TTM2, Inorganic pyrophosphatase TTM2 in Arabidopsis thaliana [Q9C664]

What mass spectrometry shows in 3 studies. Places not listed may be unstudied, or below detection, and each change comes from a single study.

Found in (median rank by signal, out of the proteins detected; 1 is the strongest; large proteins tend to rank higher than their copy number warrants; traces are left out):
* mature pollen — no. 1300 of 3700 (1 study)
* seed — no. 2400 of 7800 (1 study)

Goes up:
* nitrogen starvation vs control with nitrogen, in atg7 knockout — Arabidopsis thaliana plants — 2.7× (n=4)
* nitrogen starvation vs control with nitrogen, in atg8 nine-gene mutant — Arabidopsis thaliana plants — 2.9× (n=4)